Proteasome 26S subunit, non-ATPase 7 (PSMD7), Sus scrofa [A0A287AEH0]

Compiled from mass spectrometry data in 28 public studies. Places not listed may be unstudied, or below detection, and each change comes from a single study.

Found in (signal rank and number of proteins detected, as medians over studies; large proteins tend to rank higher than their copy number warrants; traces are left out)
pituitary gland [rank 620 of 6400 (1 study)]
pancreatic ductal organoids [rank 830 of 8300 (1 study)]
IPEC-J2 cells [rank 530 of 2000 (1 study)]
lung [rank 650 of 2800 (2 studies, 600 to 700)]
stomach fundus [rank 610 of 2400 (1 study)]
left atrium [rank 940 of 5200 (1 study)]
left ventricle [rank 960 of 5000 (1 study)]
right atrium [rank 990 of 5200 (1 study)]
longissimus dorsi muscle [rank 1000 of 5100 (1 study)]
right ventricle [rank 1000 of 5000 (1 study)]
pancreas [rank 1400 of 6500 (2 studies, 960 to 1800)]
IPEC-J2 cells (Sus scrofa with Salmonella enterica) [rank 790 of 2100 (1 study)]
skeletal muscle [rank 1000 of 3000 (1 study)]
liver [rank 1100 of 3700 (2 studies, 1000 to 1200)]
sperm [rank 750 of 1700 (1 study)]
cerebral cortex [rank 1300 of 4600 (1 study)]
jejunum [rank 1100 of 3500 (1 study)]
endometrium [rank 1400 of 5100 (1 study)]
distal colon [rank 1100 of 3200 (1 study)]
lung lower lobe [rank 1100 of 3200 (1 study)]
lung upper lobe [rank 1100 of 2900 (1 study)]
peripheral blood mononuclear cells [rank 1100 of 2800 (1 study)]
lung [rank 1400 of 4200 (2 studies)]
stomach pylorus [rank 1200 of 3000 (1 study)]
kidney [rank 1400 of 3300 (1 study)]
cecum [rank 1400 of 3500 (1 study)]
vocal fold [rank 1000 of 1600 (1 study)]
sperm [rank 1100 of 1800 (1 study)]
granulosa cells [rank 1600 of 3700 (2 studies, 820 to 2300)]
caudate nucleus [rank 1900 of 5100 (1 study)]
duodenum [rank 1700 of 3500 (1 study)]
anterior pituitary cells [rank 2300 of 6400 (1 study)]
ileum [rank 1700 of 3300 (1 study)]
airway leukocytes [rank 1500 of 2400 (1 study)]
heart [rank 1500 of 2400 (1 study)]
heart left ventricle [rank 2000 of 3500 (1 study)]

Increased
longissimus dorsi muscle of large-body Lijiang pigs | 6 months vs 0 months old, large-body Lijiang pigs | 1.7× (n=3)
longissimus dorsi muscle of small-body Lijiang pigs | 6 months vs 0 months old, small-body Lijiang pigs | 1.7× (n=3)